== INPP5D phosphatidylinositol-3,4,5-trisphosphate 5-phosphatase in Gallus gallus ==

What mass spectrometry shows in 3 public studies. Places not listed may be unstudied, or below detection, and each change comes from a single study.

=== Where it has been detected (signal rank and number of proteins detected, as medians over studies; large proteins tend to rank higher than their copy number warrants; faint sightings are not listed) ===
- bursa of Fabricius (Gallus gallus with Reticuloendotheliosis virus): rank 100 of 5600 (1 study)
- DT40 cells: rank 470 of 5100 (2 studies, 310 to 640)

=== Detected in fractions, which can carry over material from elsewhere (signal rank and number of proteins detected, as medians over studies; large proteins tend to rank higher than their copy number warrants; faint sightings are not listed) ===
- DT40 cells, chromatin: rank 890 of 4200 (1 study)